ggt2 – Glutathione hydrolase proenzyme 2 in Schizosaccharomyces pombe

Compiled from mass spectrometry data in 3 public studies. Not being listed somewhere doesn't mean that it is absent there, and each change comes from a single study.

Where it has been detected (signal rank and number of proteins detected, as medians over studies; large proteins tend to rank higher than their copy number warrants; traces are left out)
- cultured cells; #1400 of 3000 (2 studies, 1200 to 1600)

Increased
- Schizosaccharomyces pombe whole-cell lysates; phosphate-free medium for 8 h vs before starvation: 1.4-fold
- Schizosaccharomyces pombe whole-cell lysates; phosphate-free medium for 12 h vs before starvation: 1.6-fold
- Schizosaccharomyces pombe whole-cell lysates; phosphate-free medium for 24 h vs before starvation: 1.6-fold